# Mus musculus Dipeptidyl peptidase 4 (Dpp4)

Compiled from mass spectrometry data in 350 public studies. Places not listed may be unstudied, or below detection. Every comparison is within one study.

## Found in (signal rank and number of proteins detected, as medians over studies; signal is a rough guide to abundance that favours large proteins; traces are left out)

glomeruli: #17 of 9700 (1 study)
podocytes: #11 of 3500 (1 study)
kidney glomerulus: #18 of 8800 (1 study)
liver sinusoidal endothelial cells: #22 of 6500 (1 study)
liver endothelial cells: #25 of 4100 (1 study)
glomerulus: #100 of 4200 (5 studies, 33 to 810)
feces (microbial community with Mus musculus): #63 of 500 (4 studies, 25 to 460)
intestinal villus: #110 of 1000 (1 study)
feces: #100 of 560 (2 studies, 36 to 160)
cecal contents (microbial community with Mus musculus): #210 of 1800 (1 study)
jejunum: #380 of 4500 (4 studies, 130 to 1700)
small intestine epithelium: #380 of 4200 (2 studies, 230 to 520)
gonadal white adipose tissue: #190 of 1000 (1 study)
circle of Willis: #400 of 4000 (1 study)
feces (Mus musculus with microbial community): #85 of 170 (1 study)
γδT17 cells: #530 of 6100 (1 study)
kidney tubules: #530 of 6100 (2 studies, 500 to 550)
urine: #180 of 640 (3 studies, 73 to 320)
hepatocytes: #500 of 3900 (5 studies, 310 to 910)
intestinal juice: #150 of 360 (1 study)
ileum: #510 of 3600 (2 studies, 470 to 550)
MutuDC cells: #690 of 6400 (1 study)
naive CD8+ T cells: #630 of 4700 (2 studies, 620 to 630)
glomerular endothelial cells: #590 of 4000 (1 study)
liver: #630 of 4500 (93 studies, middle half 450 to 830)
kidney: #660 of 4800 (28 studies, middle half 400 to 970)
liver-recruited macrophages: #670 of 4600 (1 study)
bronchoalveolar lavage fluid: #430 of 1900 (2 studies, 390 to 470)
bone marrow pro/pre-B cells: #670 of 4200 (1 study)
mesangial cells: #610 of 3500 (1 study)
back skin dermis: #460 of 1900 (1 study)
primary hepatocytes: #760 of 4900 (2 studies, 710 to 820)
lung: #790 of 5000 (20 studies, middle half 450 to 1100)
alveolar type 2 cells: #710 of 3700 (1 study)
gonadal adipose tissue: #930 of 6400 (1 study)
thymus: #1000 of 7800 (3 studies, 840 to 1300)
dendritic cells: #280 of 560 (1 study)
visceral adipose tissue: #950 of 6300 (2 studies, 830 to 1100)
tear fluid: #410 of 1100 (2 studies, 340 to 480)
reprogrammed hepatocytes: #760 of 3800 (1 study)
CD8+ T cells: #1000 of 6700 (10 studies, middle half 920 to 2000)
tendon: #750 of 3600 (1 study)
pancreatic islets: #1100 of 7200 (4 studies, 260 to 1400)
blood serum: #390 of 790 (2 studies, 230 to 540)
intestine: #1100 of 6000 (4 studies, 180 to 1400)
type II pneumocytes: #560 of 1600 (1 study)
kidney (Mus musculus with Mouse kidney parvovirus): #640 of 2100 (1 study)
right atrium: #1100 of 5500 (2 studies, 890 to 1200)
lung neutrophils: #890 of 3800 (1 study)
lung endothelial cells: #440 of 900 (1 study)
epididymal white adipose tissue: #1100 of 5500 (4 studies, 260 to 1300)
dorsal root ganglion: #1300 of 7900 (3 studies, 1300 to 3600)
intestinal smooth muscle: #470 of 960 (1 study)
CD4+ T cells: #1300 of 7100 (6 studies, 900 to 3300)
peritoneal macrophages: #1300 of 6800 (1 study)
blood plasma: #470 of 830 (5 studies, 270 to 840)
peritoneal exudate cells: #1100 of 4700 (1 study)
ileum (Mus musculus with Schistosoma mansoni): #550 of 1100 (1 study)
subcutaneous white adipose tissue: #1300 of 6100 (3 studies, 1100 to 1500)
small intestine: #1300 of 6000 (2 studies, 750 to 1900)
sperm: #1100 of 4200 (3 studies, 430 to 1200)
T cells: #1300 of 5100 (4 studies, 1100 to 2000)
spinal cord macrophages: #1700 of 8400 (1 study)
sciatic nerve: #1500 of 6400 (5 studies, 860 to 1600)
left atrium: #1400 of 5300 (2 studies, 1200 to 1600)
kidney cortex: #860 of 1800 (1 study)
blood basophils: #1300 of 3700 (1 study)
T-cell blasts: #1300 of 4100 (1 study)
diaphragm: #1600 of 6100 (1 study)
abscess interface (Mus musculus with Staphylococcus aureus): #990 of 2200 (1 study)
cytotoxic T cells: #1700 of 6600 (5 studies, 980 to 2200)
back skin: #1300 of 3600 (1 study)
cardiomyocytes: #1600 of 5500 (1 study)
subcutaneous adipose tissue: #1700 of 6200 (2 studies, 1300 to 2100)
intestinal epithelial cells: #1900 of 7300 (1 study)
alveolar macrophages: #1400 of 4000 (1 study)
thoracic aorta: #2000 of 7900 (1 study)
ear dermis: #980 of 2000 (1 study)
spleen: #1800 of 6600 (11 studies, middle half 1500 to 2400)
embryo: #1700 of 5700 (1 study)
spleen B cells: #1800 of 5900 (2 studies, 1700 to 1800)
lung tumor: #1700 of 5000 (2 studies, 970 to 2400)
activated splenocytes: #1700 of 5000 (1 study)
dorsal root ganglion macrophages: #1100 of 1900 (1 study)
pre-B cells: #1400 of 3000 (2 studies, 1200 to 1500)
B cells: #2000 of 6000 (3 studies, 210 to 4100)
colon epithelial cells: #2100 of 6800 (3 studies, 1800 to 3700)
muscle: #1500 of 3500 (1 study)
intestinal organoids: #1900 of 5300 (2 studies, 1500 to 2200)
skin: #1400 of 2700 (3 studies, 1200 to 1600)
cecum: #1700 of 4200 (1 study)
adipose tissue: #2200 of 6500 (1 study)
pancreas: #2200 of 7000 (3 studies, 1800 to 3100)
naive CD4+ T cells: #1800 of 4200 (2 studies, 1700 to 1800)
peritoneal mast cells: #1900 of 4700 (1 study)
saliva: #1500 of 2700 (1 study)
Th17 cells: #1900 of 4600 (2 studies, 1700 to 2200)
lymph node T cells: #2400 of 7000 (1 study)
cerebrospinal fluid: #1200 of 1800 (1 study)
activated CD4+ T cells: #2000 of 4600 (2 studies, 1800 to 2200)
cerebral microvessels: #1400 of 2300 (1 study)
kidney abscess (Mus musculus with Staphylococcus aureus): #1300 of 2100 (1 study)
muscle-tendon junction: #1800 of 3400 (1 study)
colon epithelium (Mus musculus with Citrobacter rodentium): #2500 of 6300 (1 study)
quadriceps muscle: #2100 of 4000 (1 study)
right ventricle: #2300 of 4900 (2 studies, 1900 to 2600)
splenic red pulp macrophages: #2600 of 6400 (1 study)
activated B cells: #2900 of 7800 (2 studies, 1900 to 3900)
marginal zone B cells: #2300 of 4900 (1 study)
splenic marginal zone B cells: #2300 of 4900 (1 study)
embryonic stem cells: #2600 of 6400 (7 studies, 1900 to 4400)
blood myeloid cells: #2600 of 6000 (1 study)
forebrain: #2900 of 7600 (1 study)
lineage-negative bone marrow cells: #2100 of 4000 (1 study)
Th2 cells: #2900 of 7200 (2 studies, 1400 to 4400)
preosteoclasts: #2600 of 5600 (1 study)
skeletal muscle: #2700 of 5600 (4 studies, 2300 to 2800)
brain endothelial cells: #2400 of 4300 (5 studies, 1100 to 3700)
spleen T cells: #2100 of 3300 (1 study)
paw skin: #3100 of 6900 (2 studies, 2700 to 3400)
forepaw: #2200 of 3500 (1 study)
peripheral nerve: #2000 of 2900 (1 study)
soleus muscle: #2700 of 4800 (3 studies, 2300 to 3200)
gonadal white adipocytes: #3400 of 7600 (1 study)
sublingual gland: #2500 of 3900 (1 study)
MIN6 cells: #3100 of 5600 (2 studies, 1800 to 4300)
pancreatic epithelial cells: #3000 of 5400 (1 study)
heart: #3000 of 5100 (8 studies, middle half 2100 to 3300)
brown adipose tissue: #2800 of 4700 (3 studies, 2600 to 3800)
stomach: #3800 of 8000 (2 studies, 2800 to 4700)
bone marrow inflammatory monocytes: #3500 of 6700 (1 study)
submandibular gland: #2600 of 3900 (1 study)
mammary xenograft tumor (Homo sapiens with Mus musculus): #3800 of 8100 (1 study)
aorta: #2800 of 4200 (2 studies, 2500 to 3200)
ovary: #3500 of 5900 (1 study)
distal colon: #3600 of 6000 (1 study)
colon: #4000 of 7500 (5 studies, 940 to 5100)
large intestine: #4200 of 7300 (1 study)
cortex: #4200 of 6700 (1 study)
microglia: #4700 of 8500 (2 studies, 4500 to 4900)
lung fibroblasts: #4400 of 7100 (1 study)
cerebral cortex: #5300 of 8600 (1 study)
retina: #5300 of 7700 (1 study)

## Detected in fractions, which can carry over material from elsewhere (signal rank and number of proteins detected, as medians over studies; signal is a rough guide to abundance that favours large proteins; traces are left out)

intestine, integral membranes: #67 of 1900 (1 study)
kidney, extracted fraction: #86 of 2300 (1 study)
embryonic stem cells, cell surface: #62 of 1000 (1 study)
T-cell blasts, T-cell immunological synaptosomes: #120 of 3300 (1 study)
T-cell blasts, exosomes: #130 of 3100 (1 study)
lung, integral membranes: #130 of 2200 (1 study)
kidney, integral membranes: #120 of 1700 (1 study)
blood serum, extracellular vesicles (Mus musculus with Leishmania infantum): #52 of 280 (1 study)
feces, extracellular proteins (Mus musculus with microbial community): #61 of 370 (1 study)
spleen, integral membranes: #160 of 2200 (1 study)
blood plasma, extracellular vesicles: #140 of 1500 (1 study)
lung, extracellular vesicles: #230 of 2600 (1 study)
liver, cytoplasm: #380 of 6600 (1 study)
primary hepatocytes, insoluble fraction: #260 of 2200 (1 study)
adipocytes, extracellular vesicles: #260 of 1800 (1 study)
liver, membranes: #380 of 3500 (1 study)
splenic dendritic cells, plasma membrane: #260 of 1400 (1 study)
induced regulatory T cells, cell surface: #350 of 2400 (1 study)
cytotoxic T cells, extracellular vesicles: #280 of 1500 (1 study)
urinary bladder, integral membranes: #310 of 1800 (1 study)
primary hepatocytes, culture medium: #470 of 2900 (1 study)
intestinal organoids, mitochondria: #500 of 2700 (1 study)
lung, insoluble fraction: #510 of 2000 (1 study)
brain microvessels, microvascular fragments: #1100 of 9100 (1 study)
liver, post-nuclear supernatant: #750 of 3800 (1 study)
bone marrow, membranes: #1200 of 8500 (1 study)
liver, mitochondria: #690 of 2500 (2 studies, 600 to 780)
lung, nuclear extract: #2000 of 7400 (1 study)
kidney, nuclear extract: #2100 of 7200 (1 study)

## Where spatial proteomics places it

plasma membrane: liver, E14TG2a cells

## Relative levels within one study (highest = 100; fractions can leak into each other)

right atrium 100, left atrium 49, right ventricle 15, left ventricle 1
podocytes 100, glomerular endothelial cells 3, mesangial cells 2
liver 100, kidney 53, brain 10
intestinal villus 100, intestinal smooth muscle 25, intestinal crypt (Paneth cell-enriched) 8
kidney 100, lung 86, thymus 13, spleen 9
liver 100, kidney 56, brain 20
liver 100, gonadal adipose tissue 97, lung 96, subcutaneous white adipose tissue 89, down to bone marrow 8
sciatic nerve 100, paw skin 19, dorsal root ganglion 13, dorsal spinal cord 6

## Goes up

MYCi361 vs untreated, both activated [primary B cells from mouse lymph nodes]: 1.7-fold (n=3)
TLR9 ligand added vs none, in wild-type B cells stimulated with anti-IgM and anti-CD40 [splenic CD23+ B cells from mice, purified and stimulated in vitro]: 4.3-fold (n=4)
TLR9 ligand added vs none, in Rock1 knockout B cells stimulated with anti-IgM and anti-CD40 [splenic CD23+ B cells from mice, purified and stimulated in vitro]: 3.9-fold (n=4)
Compound 27 Elovl1 inhibitor (5 days) vs vehicle [cytoplasmic fraction of bone marrow cells from INR leukemic mice co-cultured with bone marrow endothelial cells]: 1.7-fold (n=3)
Compound 27 Elovl1 inhibitor (7 days) vs vehicle [membrane fraction of bone marrow cells from INR leukemic mice co-cultured with bone marrow endothelial cells]: 1.6-fold (n=3)
germ-free vs conventional microbiota [cecum of adult female C57BL/6J mice]: 2.4-fold (n=7)
2i + LIF medium vs serum + LIF medium [46C mouse embryonic stem cells]: 2.6-fold (n=2)
TGFB1 vs untreated, in wild-type hepatocytes [conditioned medium (secretome) of cultured wild-type mouse hepatocytes]: quantified only in WT TGFB1 (n=4)
differentiated enterocyte-like state (Wnt inhibition with IWP-2) vs crypt-like state (Wnt stimulation with CHIR99021) [mini-gut organoids grown from mouse Lgr5+ intestinal stem cells in Matrigel]: 4-fold (n=3)
differentiated (Wnt inhibition, IWP-2) vs crypt-like (Wnt stimulation, CHIR99021) [mini-gut organoids grown in Matrigel from mouse Lgr5+ intestinal stem cells]: 4-fold (n=3)
4-OHT-induced Cdk8 deletion (Cdk8/19 knockout) vs ethanol vehicle [small intestinal organoids from VillinCreER T2 Cdk8 flox/flox Cdk19 knockout mice]: 2.4-fold (n=3)
NPLC0393 vs no NPLC0393, both with CCl4 [liver of male C57BL/6 mice]: 1.4-fold (n=3)
4 weeks vs 1 week of age [liver of C57BL/6J mice]: 2.2-fold (n=10)
p62 S351A knock-in vs p62 wild type, both with hepatocyte Atg7 knockout [cytoplasmic fraction of livers from 3-month-old C57BL/6 mice]: 1.7-fold
p62 T352A knock-in vs p62 wild type, both with hepatocyte Atg7 knockout [cytoplasmic fraction of livers from 3-month-old C57BL/6 mice]: 2.6-fold
14-week-old vs 4-week-old females [sciatic nerve of C57BL/6J mice]: 1.8-fold (n=3)
dietary restriction vs ad libitum feeding [small intestinal crypts of young mice]: 1.8-fold (n=4)
4 weeks vs 1 week of age [spleen of C57BL/6J mice]: 4.1-fold (n=10)
hypoxia vs normoxia, wild type [murine T cells]: 1.6-fold (n=4)

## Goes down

obese vs lean mice, ultracentrifugation-isolated AdEVs [adipocyte-derived extracellular vesicles from epididymal white adipose tissue of male C57BL/6J mice, isolated by ultracentrifugation]: 2.4-fold (n=4)
obese vs lean mice, SEC-isolated AdEVs [adipocyte-derived extracellular vesicles from epididymal white adipose tissue of male C57BL/6J mice, isolated by size-exclusion chromatography]: 2.2-fold (n=4)
LPS + IL-4 stimulation vs naive [primary B cells from mouse lymph nodes, activated in culture]: 3.5-fold (n=3)
activated vs naive [primary B cells from mouse lymph nodes]: 2.6-fold (n=3)
LPS and IL-4 (24 h) vs naive [CD19+ B cells sorted from lymph nodes of adult C57BL/6 mice]: 1.6-fold (n=3)
anti-IgM + anti-CD40 (40 h) vs naive [B cells purified from lymph nodes of adult C57BL/6 mice]: 1.7-fold (n=3)
anti-IgM + anti-CD40 + IL-4 (40 h) vs naive [B cells purified from lymph nodes of adult C57BL/6 mice]: 7.3-fold (n=3)
anti-IgM + IL-4 (40 h) vs naive [B cells purified from lymph nodes of adult C57BL/6 mice]: 4.1-fold (n=3)
CD3/CD28 activation for 48 h vs non-stimulated, empty vector [primary CD4+ T cells from mice transduced with an empty vector]: 1.8-fold (n=4)
CD3/CD28 stimulation for 48 h vs not stimulated, Foxk1 knockout [CD8+ T cells from wild-type mice]: 2.3-fold (n=4)
C. rodentium-attached vs non-attached cells, wild-type infection at 6 dpi [EpCAM+ colonic epithelial cells sorted from distal colon of C57BL/6 mice]: 1.5-fold (n=3)
48 h of epiblast-like cell induction vs untreated [mouse embryonic stem cells (E14TG2a) differentiated towards epiblast-like cells]: 4.6-fold (n=4)
72 h of epiblast-like cell induction vs untreated [mouse embryonic stem cells (E14TG2a) differentiated towards epiblast-like cells]: 12-fold (n=4)
4 weeks high-fat diet then 4 weeks chow vs 8 weeks regular chow [epididymal visceral white adipose tissue of mice]: 2.3-fold (n=5)
medium from Atg7 knockout adipocytes vs medium from wild type adipocytes, both on high-fat diet [medium conditioned for 24 h by gonadal white adipose tissue adipocytes from high-fat-diet-fed mice]: 1.9-fold (n=4)
CCDC134 knockout vs control sgRen [Hoxb8-immortalized myeloid progenitors from C57BL/6 mice differentiated into macrophages in culture]: 2.6-fold (n=4)
wild-type Citrobacter rodentium infection vs uninfected [intestinal epithelial cells isolated from the colon of mice]: 1.4-fold (n=2)
unilateral ureteral obstruction vs sham operation [kidney of adult mice]: 1.6-fold (n=5)
DEN-induced tumor vs saline-treated liver [mitochondria isolated from liver of adult C3H/HeJ mice]: 3.8-fold (n=8)
DEN-induced tumor vs nontumor tissue of DEN-treated mice [mitochondria isolated from liver of adult C3H/HeJ mice]: 3.1-fold (n=9)
CCl4 vs olive oil control [liver of male C57BL/6 mice]: 1.6-fold (n=3)
hepatocyte Tsc1 knockout with RagA GTP vs wild type [livers of adult female mice after 24 h fasting]: 1.9-fold (n=4)
advanced NASH (fibrotic) vs normal [liver of mice]: 1.6-fold (n=8)
Western diet with sugar water vs low-fat control diet [liver of adult male B6129SF1/J mice]: 2.5-fold (n=10)
liver-specific Lonp1 knockout vs wild type [liver of mice]: 1.6-fold (n=3)
hepatocyte-specific Atg7 knockout vs control [cytoplasmic fraction of livers from 3-month-old C57BL/6 mice]: 3.6-fold
hepatocyte Atg7 knockout with p62 S351A vs control [cytoplasmic fraction of livers from 3-month-old C57BL/6 mice]: 2.2-fold
bleomycin-induced fibrosis at day 28 vs healthy day 0 [lung tissue of mice]: 1.6-fold (n=4)
bleomycin vs saline, in Vcan heterozygous mice [lung tissue of mice]: 2.5-fold (n=3)
bleomycin (21 days) vs PBS, in wild type [lung of adult C57BL/6J mice]: 1.4-fold (n=3)
24 h activation with anti-CD3/CD28 vs resting, young mice [naive CD4+ T cells purified from spleens of mice]: 2.6-fold (n=3)
Stat3 S727 mutant vs wild type [in vitro differentiated Th17 T cells from mouse]: 7.2-fold (n=4)
high-fat diet vs control diet [visceral white adipose tissue of adult male C57BL/6 mice]: 2.5-fold (n=6)
high-fat diet in low responders vs control diet [visceral white adipose tissue of adult male C57BL/6 mice]: 2.5-fold (n=6)

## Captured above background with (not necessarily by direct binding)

CD5-OST pull-down vs wild-type control pull-down, anti-CD3 and anti-CD4 stimulation for 300 s [Strep-Tactin pull-downs from short-term expanded primary CD4+ T cells of mice]: quantified only in CD5 300 s (n=3)
lock-HRP conjugate vs unlinked lock and HRP mixture, on pMHC N4 probes [streptavidin pull-downs of biotin-tagged proteins from OT-1 CD8+ T cells on DNA tension probe surfaces presenting pMHC N4]: 5.7-fold (n=3)

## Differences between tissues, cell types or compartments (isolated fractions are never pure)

brain capillary fraction vs whole brain lysate [Mus musculus]: 7.1-fold higher (n=4)
isolated brain endothelial cells vs full brain tissue [Mus musculus]: 45-fold higher (n=4)
distal vs proximal colon epithelium [Mus musculus]: 1.9-fold higher (n=4)
dorsal spinal cord vs dorsal root ganglia [Mus musculus]: 2.2-fold lower (n=6)
crypt region (Paneth cell-enriched) vs villi [laser-capture microdissected regions of mouse small intestine]: 13-fold lower (n=3)
kidney vs brain [Mus musculus]: 5.1-fold higher (n=2)
kidney vs brain [Mus musculus]: 2.7-fold higher (n=2)
left atrium vs left ventricle [heart tissue of mice]: 42-fold higher (n=3)
Lgr5-high cells vs Lgr5-low cells [Mus musculus]: 1.8-fold lower (n=12)
liver vs brain [Mus musculus]: 9.7-fold higher (n=2)
liver vs brain [Mus musculus]: 4.9-fold higher (n=2)
lung vs liver [Mus musculus membranes]: 6-fold higher (n=3)
pDC vs cDC1 [Mus musculus]: 1.8-fold lower (n=4)
podocytes vs endothelial cells [Mus musculus]: 35-fold higher (n=5)
right atrium vs right ventricle [heart tissue of mice]: 6.7-fold higher (n=3)
epithelial cell-enriched fraction vs whole jejunum tissue [Mus musculus]: 2.1-fold higher (n=9)
TIS vs parental cell lysate [Mus musculus T-cell blasts]: 47-fold higher (n=3)
exosomes vs parental cell lysate [Mus musculus T-cell blasts]: 54-fold higher (n=3)
TIS vs parental cell lysate [Mus musculus T-cell blasts]: 67-fold higher (n=3)
exosomes vs parental cell lysate [Mus musculus T-cell blasts]: 31-fold higher (n=3)
tendon vs muscle-tendon junction [soleus muscle of mice, dissected into parts]: 3.7-fold higher (n=4)